Title: Calcium-transporting ATPase (ATP2A1), Ictidomys tridecemlineatus

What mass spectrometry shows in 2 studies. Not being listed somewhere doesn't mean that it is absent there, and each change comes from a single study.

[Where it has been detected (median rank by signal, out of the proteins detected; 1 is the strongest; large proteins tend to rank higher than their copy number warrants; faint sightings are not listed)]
• skeletal muscle fibers — #7 of 2600 (1 study)

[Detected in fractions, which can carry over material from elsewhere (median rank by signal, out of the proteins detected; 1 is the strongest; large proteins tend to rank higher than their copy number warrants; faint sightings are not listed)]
• quadriceps muscle, organelle-enriched fraction — #1 of 78 (1 study)

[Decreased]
• winter interbout arousal vs summer active [isolated skeletal muscle fibres of thirteen-lined ground squirrels]: 1.7x (n=5)